## Bos taurus RHCG, Ammonium transporter Rh type C [Q2T9S6]

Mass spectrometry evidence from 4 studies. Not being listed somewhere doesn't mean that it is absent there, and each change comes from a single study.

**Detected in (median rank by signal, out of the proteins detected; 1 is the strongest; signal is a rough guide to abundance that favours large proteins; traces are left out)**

- sperm: no. 790 of 1700 (3 studies, 670 to 820)
- kidney: no. 2500 of 5200 (1 study)

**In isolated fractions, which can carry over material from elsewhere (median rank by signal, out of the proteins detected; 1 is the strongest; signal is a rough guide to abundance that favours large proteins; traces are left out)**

- seminal plasma, extracellular vesicles: no. 500 of 1800 (1 study)